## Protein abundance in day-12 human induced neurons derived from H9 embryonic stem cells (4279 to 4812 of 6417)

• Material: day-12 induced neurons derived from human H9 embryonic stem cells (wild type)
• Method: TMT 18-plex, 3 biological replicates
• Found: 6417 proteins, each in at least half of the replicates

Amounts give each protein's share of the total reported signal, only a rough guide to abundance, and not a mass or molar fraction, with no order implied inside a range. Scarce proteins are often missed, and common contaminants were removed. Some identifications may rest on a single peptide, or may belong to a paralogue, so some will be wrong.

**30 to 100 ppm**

| gene | protein |
| --- | --- |
| AAGAB | Alpha- and gamma-adaptin-binding protein p34 |
| AAMDC | Mth938 domain-containing protein |
| ABCA3 | Phospholipid-transporting ATPase ABCA3 |
| ABHD11 | sn-1-specific diacylglycerol lipase ABHD11 |
| ABRAXAS2 | BRISC complex subunit Abraxas 2 |
| ADAP1 | Arf-GAP with dual PH domain-containing protein 1 |
| ADGRG1 | Adhesion G-protein coupled receptor G1 |
| ADPGK | ADP-dependent glucokinase |
| AFF3 | AF4/FMR2 family member 3 |
| AGAP1 | Arf-GAP with GTPase, ANK repeat and PH domain-containing protein 1 |
| AGPAT3 | 1-acyl-sn-glycerol-3-phosphate acyltransferase gamma |
| AGPAT5 | 1-acyl-sn-glycerol-3-phosphate acyltransferase epsilon |
| ALDH1L2 | Mitochondrial 10-formyltetrahydrofolate dehydrogenase |
| ALG13 | UDP-N-acetylglucosamine transferase subunit ALG13 |
| ALG9 | Alpha-1,2-mannosyltransferase ALG9 |
| ANXA11 | Annexin A11 |
| AP1S2 | AP-1 complex subunit sigma-2 |
| AP3M2 | AP-3 complex subunit mu-2 |
| APC | Adenomatous polyposis coli protein |
| APC2 | Adenomatous polyposis coli protein 2 |
| APIP | Methylthioribulose-1-phosphate dehydratase |
| ARHGAP26 | Rho GTPase-activating protein 26 |
| ARHGEF1 | Rho guanine nucleotide exchange factor 1 |
| ARL6IP6 | ADP-ribosylation factor-like protein 6-interacting protein 6 |
| ARMC9 | LisH domain-containing protein ARMC9 |
| ARMH3 | Armadillo-like helical domain-containing protein 3 |
| ARPC1B | Actin-related protein 2/3 complex subunit 1B |
| ARPP19 | cAMP-regulated phosphoprotein 19 |
| ARSD | Arylsulfatase D |
| ASCC1 | Activating signal cointegrator 1 complex subunit 1 |
| ATAD3A | ATPase family AAA domain-containing protein 3A |
| ATCAY | Caytaxin |
| ATF2 | Cyclic AMP-dependent transcription factor ATF-2 |
| ATG16L1 | Autophagy-related protein 16-1 |
| ATP2B4 | Plasma membrane calcium-transporting ATPase 4 |
| ATP7A | Copper-transporting ATPase 1 |
| AUP1 | Lipid droplet-regulating VLDL assembly factor AUP1 |
| BAALC | Brain and acute leukemia cytoplasmic protein |
| BAG2 | BAG family molecular chaperone regulator 2 |
| BANP | Protein BANP |
| BCL2L2 | Bcl-2-like protein 2 |
| BCL7A | B-cell CLL/lymphoma 7 protein family member A |
| BCS1L | Mitochondrial chaperone BCS1 |
| BLTP1 | Bridge-like lipid transfer protein family member 1 |
| BNIP1 | Vesicle transport protein SEC20 |
| BORCS5 | BLOC-1-related complex subunit 5 |
| BRD8 | Bromodomain-containing protein 8 |
| BRMS1L | Breast cancer metastasis-suppressor 1-like protein |
| C17orf75 | Protein Njmu-R1 |
| C5orf22 | UPF0489 protein C5orf22 |
| CACNB3 | Voltage-dependent L-type calcium channel subunit beta-3 |
| CASP3 | Caspase-3 |
| CBFA2T2 | Protein CBFA2T2 |
| CCDC149 | Coiled-coil domain-containing protein 149 |
| CCDC177 | Coiled-coil domain-containing protein 177 |
| CCDC43 | Coiled-coil domain-containing protein 43 |
| CCDC91 | Coiled-coil domain-containing protein 91 |
| CCP110 | Centriolar coiled-coil protein of 110 kDa |
| CD99L2 | CD99 antigen-like protein 2 |
| CDC23 | Cell division cycle protein 23 homolog |
| CDC34 | Ubiquitin-conjugating enzyme E2 R1 |
| CDK17 | Cyclin-dependent kinase 17 |
| CDK4 | Cyclin-dependent kinase 4 |
| CEND1 | Cell cycle exit and neuronal differentiation protein 1 |
| CFAP36 | Cilia- and flagella-associated protein 36 |
| CGN | Cingulin |
| CHCHD2 | Coiled-coil-helix-coiled-coil-helix domain-containing protein 2 |
| CHD9 | Chromodomain-helicase-DNA-binding protein 9 |
| CHGB | Secretogranin-1 |
| CHMP1B | Charged multivesicular body protein 1b |
| CHMP2B | Charged multivesicular body protein 2b |
| CHST12 | Carbohydrate sulfotransferase 12 |
| CISD2 | CDGSH iron-sulfur domain-containing protein 2 |
| CLCN5 | H(+)/Cl(-) exchange transporter 5 |
| CLCN6 | H(+)/Cl(-) exchange transporter 6 |
| CLK1 | Dual specificity protein kinase CLK1 |
| CLPTM1L | Lipid scramblase CLPTM1L |
| CMBL | Carboxymethylenebutenolidase homolog |
| CMSS1 | Protein CMSS1 |
| CNPY4 | Protein canopy homolog 4 |
| COG1 | Conserved oligomeric Golgi complex subunit 1 |
| COG5 | Conserved oligomeric Golgi complex subunit 5 |
| COG8 | Conserved oligomeric Golgi complex subunit 8 |
| COMMD3-BMI1 | R4GMX3_HUMAN Protein COMMD3-BMI1 |
| COMMD4 | COMM domain-containing protein 4 |
| COMMD7 | COMM domain-containing protein 7 |
| COQ8B | Atypical kinase COQ8B, mitochondrial |
| COQ9 | Ubiquinone biosynthesis protein COQ9, mitochondrial |
| COX15 | Heme A synthase COX15 |
| CPLX2 | Complexin-2 |
| CRABP1 | Cellular retinoic acid-binding protein 1 |
| CRABP2 | Cellular retinoic acid-binding protein 2 |
| CRELD2 | Protein disulfide isomerase CRELD2 |
| CRIPT | Cysteine-rich PDZ-binding protein |
| CXXC5 | CXXC-type zinc finger protein 5 |
| CYBC1 | Cytochrome b-245 chaperone 1 |
| CYLD | Ubiquitin carboxyl-terminal hydrolase CYLD |
| CYTH1 | Cytohesin-1 |
| DAAM1 | Disheveled-associated activator of morphogenesis 1 |
| DAP3 | Small ribosomal subunit protein mS29 |
| DCC | Netrin receptor DCC |
| DDX39A | ATP-dependent RNA helicase DDX39A |
| DDX47 | Probable ATP-dependent RNA helicase DDX47 |
| DDX49 | Probable ATP-dependent RNA helicase DDX49 |
| DENND1B | DENN domain-containing protein 1B |
| DGLUCY | D-glutamate cyclase, mitochondrial |
| DHRS1 | Dehydrogenase/reductase SDR family member 1 |
| DIP2C | Disco-interacting protein 2 homolog C |
| DNAL1 | Dynein axonemal light chain 1 |
| DNTTIP1 | Deoxynucleotidyltransferase terminal-interacting protein 1 |
| DOCK10 | Dedicator of cytokinesis protein 10 |
| DOCK3 | Dedicator of cytokinesis protein 3 |
| DOCK5 | Dedicator of cytokinesis protein 5 |
| DOT1L | Histone-lysine N-methyltransferase, H3 lysine-79 specific |
| DPP9 | Dipeptidyl peptidase 9 |
| DROSHA | Ribonuclease 3 |
| DYNC1I1 | Cytoplasmic dynein 1 intermediate chain 1 |
| DYNLL2 | Dynein light chain 2, cytoplasmic |
| EFNB2 | Ephrin-B2 |
| EFR3A | Protein EFR3 homolog A |
| EGFR | Epidermal growth factor receptor |
| ENC1 | Ectoderm-neural cortex protein 1 |
| ENTPD5 | Nucleoside diphosphate phosphatase ENTPD5 |
| ENTPD6 | Ectonucleoside triphosphate diphosphohydrolase 6 |
| EPB41L4A | Band 4.1-like protein 4A |
| EPHX1 | Epoxide hydrolase 1 |
| ERCC2 | General transcription and DNA repair factor IIH helicase subunit XPD |
| ERI1 | 3'-5' exoribonuclease 1 |
| ERMP1 | Endoplasmic reticulum metallopeptidase 1 |
| ERO1A | ERO1-like protein alpha |
| ETHE1 | Persulfide dioxygenase ETHE1, mitochondrial |
| EXOSC6 | Exosome complex component MTR3 |
| EXOSC7 | Exosome complex component RRP42 |
| FAHD1 | Oxaloacetate tautomerase FAHD1, mitochondrial |
| FAM117B | Protein FAM117B |
| FAM193B | Protein FAM193B |
| FAM3C | Protein FAM3C |
| FBXL16 | F-box/LRR-repeat protein 16 |
| FBXO21 | F-box only protein 21 |
| FERRY3 | Ferry endosomal RAB5 effector complex subunit 3 |
| FGFR1 | Fibroblast growth factor receptor 1 |
| FHL1 | Four and a half LIM domains protein 1 |
| FLCN | Folliculin |
| FNTA | Protein farnesyltransferase/geranylgeranyltransferase type-1 subunit alpha |
| FOXP2 | Forkhead box protein P2 |
| FPGT | Fucose-1-phosphate guanylyltransferase |
| FTSJ1 | tRNA (cytidine(32)/guanosine(34)-2'-O)-methyltransferase |
| FUNDC1 | FUN14 domain-containing protein 1 |
| FYCO1 | FYVE and coiled-coil domain-containing protein 1 |
| FZD1 | Frizzled-1 |
| GALM | Galactose mutarotase |
| GATAD2B | Transcriptional repressor p66-beta |
| GCC2 | GRIP and coiled-coil domain-containing protein 2 |
| GCLC | Glutamate--cysteine ligase catalytic subunit |
| GET4 | Golgi to ER traffic protein 4 homolog |
| GGA2 | ADP-ribosylation factor-binding protein GGA2 |
| GGPS1 | Geranylgeranyl pyrophosphate synthase |
| GMEB2 | Glucocorticoid modulatory element-binding protein 2 |
| GMPPB | Mannose-1-phosphate guanylyltransferase catalytic subunit beta |
| GNA12 | Guanine nucleotide-binding protein subunit alpha-12 |
| GPAT4 | Glycerol-3-phosphate acyltransferase 4 |
| GRIK2 | Glutamate receptor ionotropic, kainate 2 |
| GRIP1 | Glutamate receptor-interacting protein 1 |
| H6PD | GDH/6PGL endoplasmic bifunctional protein |
| HABP4 | Intracellular hyaluronan-binding protein 4 |
| HACE1 | E3 ubiquitin-protein ligase HACE1 |
| HECW1 | E3 ubiquitin-protein ligase HECW1 |
| HEXIM1 | Protein HEXIM1 |
| HIC2 | Hypermethylated in cancer 2 protein |
| HLTF | Helicase-like transcription factor |
| HMBOX1 | Homeobox-containing protein 1 |
| HMGN4 | High mobility group nucleosome-binding domain-containing protein 4 |
| HPS6 | BLOC-2 complex member HPS6 |
| HS2ST1 | Heparan sulfate 2-O-sulfotransferase 1 |
| HSD17B11 | Estradiol 17-beta-dehydrogenase 11 |
| HSPA14 | Heat shock 70 kDa protein 14 |
| HTD2 | Hydroxyacyl-thioester dehydratase type 2, mitochondrial |
| HTRA2 | Serine protease HTRA2, mitochondrial |
| ICE1 | Little elongation complex subunit 1 |
| IFFO1 | Non-homologous end joining factor IFFO1 |
| IFT81 | Intraflagellar transport protein 81 homolog |
| INTS10 | Integrator complex subunit 10 |
| ITFG1 | T-cell immunomodulatory protein |
| ITGA1 | Integrin alpha-1 |
| JMJD6 | Bifunctional arginine demethylase and lysyl-hydroxylase JMJD6 |
| KBTBD2 | Kelch repeat and BTB domain-containing protein 2 |
| KDM5A | Lysine-specific demethylase 5A |
| KGD4 | Alpha-ketoglutarate dehydrogenase component 4 |
| KHNYN | Protein KHNYN |
| KIAA1143 | Uncharacterized protein KIAA1143 |
| KIF13A | Kinesin-like protein KIF13A |
| KIF20A | Kinesin-like protein KIF20A |
| KRI1 | Protein KRI1 homolog |
| KRIT1 | Krev interaction trapped protein 1 |
| LARP4 | La-related protein 4 |
| LCMT2 | tRNA wybutosine-synthesizing protein 4 |
| LCOR | Ligand-dependent corepressor |
| LENG8 | Leukocyte receptor cluster member 8 |
| LIMK2 | LIM domain kinase 2 |
| LMF2 | Lipase maturation factor 2 |
| LMOD1 | Leiomodin-1 |
| LOXL2 | Lysyl oxidase homolog 2 |
| LPIN1 | Phosphatidate phosphatase LPIN1 |
| LRCH4 | Leucine-rich repeat and calponin homology domain-containing protein 4 |
| LRFN1 | Leucine-rich repeat and fibronectin type III domain-containing protein 1 |
| LRIF1 | Ligand-dependent nuclear receptor-interacting factor 1 |
| LRRC41 | Leucine-rich repeat-containing protein 41 |
| LSM7 | U6 snRNA-associated Sm-like protein LSm7 |
| LUZP1 | Leucine zipper protein 1 |
| LYPLA1 | Acyl-protein thioesterase 1 |
| LZTS2 | Leucine zipper putative tumor suppressor 2 |
| MAB21L1 | Putative nucleotidyltransferase MAB21L1 |
| MAEA | E3 ubiquitin-protein transferase MAEA |
| MAPDA | N6-Methyl-AMP deaminase |
| MAPK12 | Mitogen-activated protein kinase 12 |
| MARF1 | Meiosis regulator and mRNA stability factor 1 |
| MAST3 | Microtubule-associated serine/threonine-protein kinase 3 |
| MAVS | Mitochondrial antiviral-signaling protein |
| ME1 | NADP-dependent malic enzyme |
| MED31 | Mediator of RNA polymerase II transcription subunit 31 |
| METTL13 | eEF1A lysine and N-terminal methyltransferase |
| METTL17 | Ribosome assembly protein METTL17, mitochondrial |
| MEX3C | RNA-binding E3 ubiquitin-protein ligase MEX3C |
| MFAP4 | Microfibril-associated glycoprotein 4 |
| MFF | Mitochondrial fission factor |
| MGME1 | Mitochondrial genome maintenance exonuclease 1 |
| MIER1 | Mesoderm induction early response protein 1 |
| MIPEP | Mitochondrial intermediate peptidase |
| MKLN1 | Muskelin |
| MOB4 | MOB-like protein phocein |
| MPG | DNA-3-methyladenine glycosylase |
| MPPED2 | Metallophosphoesterase MPPED2 |
| MPZL1 | Myelin protein zero-like protein 1 |
| MRC2 | C-type mannose receptor 2 |
| MRPL10 | Large ribosomal subunit protein uL10m |
| MRPL12 | Large ribosomal subunit protein bL12m |
| MRPL17 | Large ribosomal subunit protein bL17m |
| MRPL21 | Large ribosomal subunit protein bL21m |
| MRPL32 | Large ribosomal subunit protein bL32m |
| MRPL43 | Large ribosomal subunit protein mL43 |
| MRPL55 | Large ribosomal subunit protein mL55 |
| MRPS12 | Small ribosomal subunit protein uS12m |
| MRPS25 | Small ribosomal subunit protein mS25 |
| MRS2 | Magnesium transporter MRS2 homolog, mitochondrial |
| MSL1 | Male-specific lethal 1 homolog |
| MYCBP | c-Myc-binding protein |
| NABP2 | SOSS complex subunit B1 |
| NAGA | Alpha-N-acetylgalactosaminidase |
| NAXD | ATP-dependent (S)-NAD(P)H-hydrate dehydratase |
| NCK2 | Cytoplasmic protein NCK2 |
| NDUFA2 | NADH dehydrogenase [ubiquinone] 1 alpha subcomplex subunit 2 |
| NDUFC2 | NADH dehydrogenase [ubiquinone] 1 subunit C2 |
| NDUFV1 | NADH dehydrogenase [ubiquinone] flavoprotein 1, mitochondrial |
| NDUFV3 | NADH dehydrogenase [ubiquinone] flavoprotein 3, mitochondrial |
| NEDD4 | E3 ubiquitin-protein ligase NEDD4 |
| NEIL2 | Endonuclease 8-like 2 |
| NEK4 | Serine/threonine-protein kinase Nek4 |
| NFKB2 | Nuclear factor NF-kappa-B p100 subunit |
| NIFK | MKI67 FHA domain-interacting nucleolar phosphoprotein |
| NIPSNAP3B | Protein NipSnap homolog 3B |
| NKAP | NF-kappa-B-activating protein |
| NLE1 | Notchless protein homolog 1 |
| NOM1 | Nucleolar MIF4G domain-containing protein 1 |
| NOP16 | Nucleolar protein 16 |
| NRF1 | Nuclear respiratory factor 1 |
| NRXN1 | Neurexin-1 |
| NTM | Neurotrimin |
| NUDT2 | Bis(5'-nucleosyl)-tetraphosphatase [asymmetrical] |
| NUP35 | Nucleoporin NUP35 |
| NXN | Nucleoredoxin |
| OCIAD1 | OCIA domain-containing protein 1 |
| ODF2 | Outer dense fiber protein 2 |
| ODR4 | Protein odr-4 homolog |
| ORC3 | Origin recognition complex subunit 3 |
| OSGEP | tRNA N6-adenosine threonylcarbamoyltransferase |
| PAFAH1B3 | Platelet-activating factor acetylhydrolase IB subunit alpha1 |
| PARL | Presenilin-associated rhomboid-like protein, mitochondrial |
| PCDH1 | Protocadherin-1 |
| PCDHA1 | Protocadherin alpha-1 |
| PCNP | PEST proteolytic signal-containing nuclear protein |
| PDCL | Phosducin-like protein |
| PDXP | Chronophin |
| PECR | Peroxisomal trans-2-enoyl-CoA reductase |
| PEX1 | Peroxisomal ATPase PEX1 |
| PEX3 | Peroxisomal biogenesis factor 3 |
| PFKFB4 | 6-phosphofructo-2-kinase/fructose-2,6-bisphosphatase 4 |
| PGAM2 | Phosphoglycerate mutase 2 |
| PGAM5 | Serine/threonine-protein phosphatase PGAM5, mitochondrial |
| PGAP1 | GPI inositol-deacylase |
| PHAF1 | Phagosome assembly factor 1 |
| PHF2 | Lysine-specific demethylase PHF2 |
| PHF20 | PHD finger protein 20 |
| PHKB | Phosphorylase b kinase regulatory subunit beta |
| PIAS1 | E3 SUMO-protein ligase PIAS1 |
| PIGG | GPI ethanolamine phosphate transferase 2, catalytic subunit |
| PIK3R2 | Phosphatidylinositol 3-kinase regulatory subunit beta |
| PIK3R4 | Phosphoinositide 3-kinase regulatory subunit 4 |
| PNKP | Bifunctional polynucleotide phosphatase/kinase |
| PODXL2 | Podocalyxin-like protein 2 |
| POLR1F | DNA-directed RNA polymerase I subunit RPA43 |
| POLR2G | DNA-directed RNA polymerase II subunit RPB7 |
| POLR2M | DNA-directed RNA polymerase II subunit GRINL1A, isoforms 4/5 |
| POLR3B | DNA-directed RNA polymerase III subunit RPC2 |
| POMGNT2 | Protein O-linked-mannose beta-1,4-N-acetylglucosaminyltransferase 2 |
| PON2 | Serum paraoxonase/arylesterase 2 |
| POU2F1 | POU domain, class 2, transcription factor 1 |
| PPIG | Peptidyl-prolyl cis-trans isomerase G |
| PPIP5K1 | Inositol hexakisphosphate and diphosphoinositol-pentakisphosphate kinase 1 |
| PPP1R14B | Protein phosphatase 1 regulatory subunit 14B |
| PPP2R3A | Serine/threonine-protein phosphatase 2A regulatory subunit B'' subunit alpha |
| PPP3CC | Serine/threonine-protein phosphatase 2B catalytic subunit gamma isoform |
| PRAF2 | PRA1 family protein 2 |
| PRCP | Lysosomal Pro-X carboxypeptidase |
| PRKD2 | Serine/threonine-protein kinase D2 |
| PSME3IP1 | PSME3-interacting protein |
| PTPN2 | Tyrosine-protein phosphatase non-receptor type 2 |
| PWP1 | Periodic tryptophan protein 1 homolog |
| PWP2 | Periodic tryptophan protein 2 homolog |
| PXK | PX domain-containing protein kinase-like protein |
| QSOX2 | Sulfhydryl oxidase 2 |
| R3HCC1 | R3H and coiled-coil domain-containing protein 1 |
| RAB11FIP1 | Rab11 family-interacting protein 1 |
| RAB1A | Ras-related protein Rab-1A |
| RAB33B | Ras-related protein Rab-33B |
| RAB39A | Ras-related protein Rab-39A |
| RAB5IF | GEL complex subunit OPTI |
| RABGAP1L | Rab GTPase-activating protein 1-like |
| RALYL | RNA-binding Raly-like protein |
| RARS2 | Probable arginine--tRNA ligase, mitochondrial |
| RBBP5 | Retinoblastoma-binding protein 5 |
| RBBP9 | Serine hydrolase RBBP9 |
| RBM15B | Putative RNA-binding protein 15B |
| RBM19 | Probable RNA-binding protein 19 |
| RBM34 | RNA-binding protein 34 |
| RBM45 | RNA-binding protein 45 |
| RC3H2 | Roquin-2 |
| REPS2 | RalBP1-associated Eps domain-containing protein 2 |
| RETREG2 | Reticulophagy regulator 2 |
| RETREG3 | Reticulophagy regulator 3 |
| REXO1 | RNA exonuclease 1 homolog |
| REXO2 | Oligoribonuclease, mitochondrial |
| RFX1 | MHC class II regulatory factor RFX1 |
| RFX3 | Transcription factor RFX3 |
| RFXANK | DNA-binding protein RFXANK |
| RGL2 | Ral guanine nucleotide dissociation stimulator-like 2 |
| RGS12 | Regulator of G-protein signaling 12 |
| RGS20 | Regulator of G-protein signaling 20 |
| RIC1 | Guanine nucleotide exchange factor subunit RIC1 |
| RIDA | 2-iminobutanoate/2-iminopropanoate deaminase |
| RIOK1 | Serine/threonine-protein kinase RIO1 |
| RIOK2 | Serine/threonine-protein kinase RIO2 |
| RIOX2 | Ribosomal oxygenase 2 |
| RNF123 | E3 ubiquitin-protein ligase RNF123 |
| RNF2 | E3 ubiquitin-protein ligase RING2 |
| RNF31 | E3 ubiquitin-protein ligase RNF31 |
| RNPC3 | RNA-binding region-containing protein 3 |
| RPL13 | Large ribosomal subunit protein eL13 |
| RPL37A | Large ribosomal subunit protein eL43 |
| RPLP1 | Large ribosomal subunit protein P1 |
| RPP30 | Ribonuclease P protein subunit p30 |
| RPUSD2 | Pseudouridylate synthase RPUSD2 |
| RRAGC | Ras-related GTP-binding protein C |
| RRP8 | Ribosomal RNA-processing protein 8 |
| RRP9 | U3 small nucleolar RNA-interacting protein 2 |
| RSBN1 | Lysine-specific demethylase 9 |
| SALL1 | Sal-like protein 1 |
| SCD | Stearoyl-CoA desaturase |
| SDCCAG8 | Serologically defined colon cancer antigen 8 |
| SEC11C | Signal peptidase complex catalytic subunit SEC11C |
| SEL1L | Protein sel-1 homolog 1 |
| SEMA6A | Semaphorin-6A |
| SEMA7A | Semaphorin-7A |
| SERAC1 | Protein SERAC1 |
| SETD1B | Histone-lysine N-methyltransferase SETD1B |
| SETD5 | Histone-lysine N-methyltransferase SETD5 |
| SETX | Probable helicase senataxin |
| SH2B1 | SH2B adapter protein 1 |
| SHD | SH2 domain-containing adapter protein D |
| SHF | H0YLW6_HUMAN SH2 domain-containing adapter protein F |
| SIPA1 | Signal-induced proliferation-associated protein 1 |
| SLC22A23 | Solute carrier family 22 member 23 |
| SLC25A14 | Brain mitochondrial carrier protein 1 |
| SLC25A22 | Mitochondrial glutamate carrier 1 |
| SLIT2 | Slit homolog 2 protein |
| SMARCA2 | SWI/SNF-related matrix-associated actin-dependent regulator of chromatin subfamily A member 2 |
| SMG7 | Nonsense-mediated mRNA decay factor SMG7 |
| SNTB2 | Beta-2-syntrophin |
| SNX14 | Sorting nexin-14 |
| SS18L1 | Calcium-responsive transactivator |
| STAG1 | Cohesin subunit SA-1 |
| STIM1 | Stromal interaction molecule 1 |
| STX18 | Syntaxin-18 |
| SUCO | SUN domain-containing ossification factor |
| SULF1 | Extracellular sulfatase Sulf-1 |
| SUMO1 | Small ubiquitin-related modifier 1 |
| SUPT20H | Transcription factor SPT20 homolog |
| TAF5L | TAF5-like RNA polymerase II p300/CBP-associated factor-associated factor 65 kDa subunit 5L |
| TAF6L | TAF6-like RNA polymerase II p300/CBP-associated factor-associated factor 65 kDa subunit 6L |
| TBC1D13 | TBC1 domain family member 13 |
| TBC1D16 | TBC1 domain family member 16 |
| TBC1D4 | TBC1 domain family member 4 |
| TECPR2 | Tectonin beta-propeller repeat-containing protein 2 |
| TGFBRAP1 | Transforming growth factor-beta receptor-associated protein 1 |
| THOC7 | THO complex subunit 7 |
| THSD7A | Thrombospondin type-1 domain-containing protein 7A |
| THSD7B | Thrombospondin type-1 domain-containing protein 7B |
| TJP2 | Tight junction protein 2 |
| TLK1 | Serine/threonine-protein kinase tousled-like 1 |
| TM9SF2 | Transmembrane 9 superfamily member 2 |
| TMED4 | Transmembrane emp24 domain-containing protein 4 |
| TMEM165 | Putative divalent cation/proton antiporter TMEM165 |
| TMEM245 | Transmembrane protein 245 |
| TMEM33 | Transmembrane protein 33 |
| TMLHE | Trimethyllysine dioxygenase, mitochondrial |
| TMTC2 | Protein O-mannosyl-transferase TMTC2 |
| TOM1L2 | TOM1-like protein 2 |
| TP53RK | EKC/KEOPS complex subunit TP53RK |
| TPRKB | EKC/KEOPS complex subunit TPRKB |
| TRABD | TraB domain-containing protein |
| TRAPPC14 | Trafficking protein particle complex subunit 14 |
| TRIM25 | E3 ubiquitin/ISG15 ligase TRIM25 |
| TRIM32 | E3 ubiquitin-protein ligase TRIM32 |
| TRIP10 | Cdc42-interacting protein 4 |
| TRMT1 | tRNA (guanine(26)-N(2))-dimethyltransferase |
| TRPM4 | Transient receptor potential cation channel subfamily M member 4 |
| TRPV2 | Transient receptor potential cation channel subfamily V member 2 |
| TRUB1 | Pseudouridylate synthase TRUB1 |
| TSC1 | Hamartin |
| TSEN34 | tRNA-splicing endonuclease subunit Sen34 |
| TSR2 | Pre-rRNA-processing protein TSR2 homolog |
| TTC27 | Tetratricopeptide repeat protein 27 |
| TUBB4A | Tubulin beta-4A chain |
| TUBGCP4 | Gamma-tubulin complex component 4 |
| TXNDC9 | Thioredoxin domain-containing protein 9 |
| TXNIP | Thioredoxin-interacting protein |
| UBE2V2 | Ubiquitin-conjugating enzyme E2 variant 2 |
| UBN1 | Ubinuclein-1 |
| UBXN2B | UBX domain-containing protein 2B |
| UHRF2 | E3 ubiquitin-protein ligase UHRF2 |
| UPF3B | Regulator of nonsense transcripts 3B |
| USP33 | Ubiquitin carboxyl-terminal hydrolase 33 |
| UVRAG | UV radiation resistance-associated gene protein |
| UXS1 | UDP-glucuronic acid decarboxylase 1 |
| UXT | Protein UXT |
| VHL | von Hippel-Lindau disease tumor suppressor |
| VPS26C | Vacuolar protein sorting-associated protein 26C |
| VTI1A | Vesicle transport through interaction with t-SNAREs homolog 1A |
| WASL | Actin nucleation-promoting factor WASL |
| WDR19 | WD repeat-containing protein 19 |
| WDR37 | WD repeat-containing protein 37 |
| WDR76 | WD repeat-containing protein 76 |
| WDTC1 | WD and tetratricopeptide repeats protein 1 |
| XRCC1 | DNA repair protein XRCC1 |
| YBX1 | Y-box-binding protein 1 |
| YTHDC1 | YTH domain-containing protein 1 |
| ZBTB10 | Zinc finger and BTB domain-containing protein 10 |
| ZBTB18 | Zinc finger and BTB domain-containing protein 18 |
| ZBTB21 | Zinc finger and BTB domain-containing protein 21 |
| ZC3H7A | Zinc finger CCCH domain-containing protein 7A |
| ZFHX3 | Zinc finger homeobox protein 3 |
| ZFP90 | Zinc finger protein 90 homolog |
| ZFYVE27 | Protrudin |
| ZHX2 | Zinc fingers and homeoboxes protein 2 |
| ZNF362 | Zinc finger protein 362 |
| ZNF48 | Zinc finger protein 48 |
| ZNF521 | Zinc finger protein 521 |
| ZNF574 | Zinc finger protein 574 |
| ZNF579 | Zinc finger protein 579 |
| ZNF646 | Zinc finger protein 646 |
| ZNF740 | Zinc finger protein 740 |
| ZYG11B | Protein zyg-11 homolog B |

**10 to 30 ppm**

| gene | name |
| --- | --- |
| AARSD1 | Alanyl-tRNA editing protein Aarsd1 |
| ACTR6 | Actin-related protein 6 |
| ADCY4 | Adenylate cyclase type 4 |
| ALAD | Delta-aminolevulinic acid dehydratase |
| AP4B1 | AP-4 complex subunit beta-1 |
| C1orf174 | UPF0688 protein C1orf174 |
| CDK5RAP1 | Mitochondrial tRNA methylthiotransferase CDK5RAP1 |
| CDKN2C | Cyclin-dependent kinase 4 inhibitor C |
| CETN2 | Centrin-2 |
| COMMD10 | COMM domain-containing protein 10 |
| COPS7A | COP9 signalosome complex subunit 7a |
| CPPED1 | Serine/threonine-protein phosphatase CPPED1 |
| DCAF13 | DDB1- and CUL4-associated factor 13 |
| DCUN1D3 | DCN1-like protein 3 |
| DMAC2L | ATP synthase subunit s, mitochondrial |
| EPC1 | Enhancer of polycomb homolog 1 |
| FIGNL2 | Fidgetin-like protein 2 |
| GALC | Galactocerebrosidase |
| GID8 | Glucose-induced degradation protein 8 homolog |
| ITM2C | Integral membrane protein 2C |
| KLHL7 | Kelch-like protein 7 |
| KRR1 | KRR1 small subunit processome component homolog |
| L3MBTL2 | Lethal(3)malignant brain tumor-like protein 2 |
| LIN28A | Protein lin-28 homolog A |
| MAN1B1 | Endoplasmic reticulum mannosyl-oligosaccharide 1,2-alpha-mannosidase |
| MMP2 | 72 kDa type IV collagenase |
| MTM1 | Myotubularin |
| NDC80 | Kinetochore protein NDC80 homolog |
| NIF3L1 | NIF3-like protein 1 |
| NPC1 | NPC intracellular cholesterol transporter 1 |
| NRM | Nurim |
| PAN2 | PAN2-PAN3 deadenylation complex catalytic subunit PAN2 |
| PARP2 | Poly [ADP-ribose] polymerase 2 |
| PCTP | Phosphatidylcholine transfer protein |
| PNMA1 | Paraneoplastic antigen Ma1 |
| PPM1E | Protein phosphatase 1E |
| PPT2 | Lysosomal thioesterase PPT2 |
| RBPJ | Recombining binding protein suppressor of hairless |
| RNASEL | 2-5A-dependent ribonuclease |
| RRAGB | Ras-related GTP-binding protein B |
| SAT2 | Thialysine N-epsilon-acetyltransferase |
| SH3KBP1 | SH3 domain-containing kinase-binding protein 1 |
| SLC33A1 | Acetyl-coenzyme A transporter 1 |
| TEAD3 | Transcriptional enhancer factor TEF-5 |
| TIMELESS | Protein timeless homolog |
| TLE3 | Transducin-like enhancer protein 3 |
| TMUB1 | Transmembrane and ubiquitin-like domain-containing protein 1 |
| TNKS | Poly [ADP-ribose] polymerase tankyrase-1 |
| TOMM22 | Mitochondrial import receptor subunit TOM22 homolog |
| TRIM59-IFT80 | Tripartite motif-containing protein 59 |
| TRMT112 | Multifunctional methyltransferase subunit TRM112-like protein |
| TSC22D4 | TSC22 domain family protein 4 |
| TUBGCP5 | Gamma-tubulin complex component 5 |
| UBE2G2 | Ubiquitin-conjugating enzyme E2 G2 |
| UBE2J1 | Ubiquitin-conjugating enzyme E2 J1 |
| USP30 | Ubiquitin carboxyl-terminal hydrolase 30 |
| USP42 | Ubiquitin carboxyl-terminal hydrolase 42 |
| UTP6 | U3 small nucleolar RNA-associated protein 6 homolog |
| VEGFD | Vascular endothelial growth factor D |
| VPS26B | Vacuolar protein sorting-associated protein 26B |
| WDR46 | WD repeat-containing protein 46 |
| ZBED1 | E3 SUMO-protein ligase ZBED1 |
| ZHX1 | Zinc fingers and homeoboxes protein 1 |